## PF3D7_1216200 (Glycerol-3-phosphate dehydrogenase), Plasmodium falciparum

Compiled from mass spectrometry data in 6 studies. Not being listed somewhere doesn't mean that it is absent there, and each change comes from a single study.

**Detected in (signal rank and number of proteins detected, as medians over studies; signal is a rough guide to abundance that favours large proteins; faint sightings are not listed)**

  asexual blood stage (Plasmodium falciparum with Homo sapiens)  #220 of 5900 (1 study)
  cultured cells  #370 of 3800 (2 studies, 320 to 420)
  stage V gametocytes  #540 of 2300 (1 study)
  cultured cells (Plasmodium falciparum with Homo sapiens)  #620 of 2500 (1 study)
  gametocytes  #1400 of 4300 (1 study)

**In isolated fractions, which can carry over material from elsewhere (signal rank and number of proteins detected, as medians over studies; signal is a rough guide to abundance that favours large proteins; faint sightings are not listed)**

  gametocytes, 25-35% sucrose fraction  #310 of 1600 (1 study)
  gametocytes, 45-60% sucrose fraction  #330 of 1700 (1 study)
  gametocytes, 35-45% sucrose fraction  #430 of 1700 (1 study)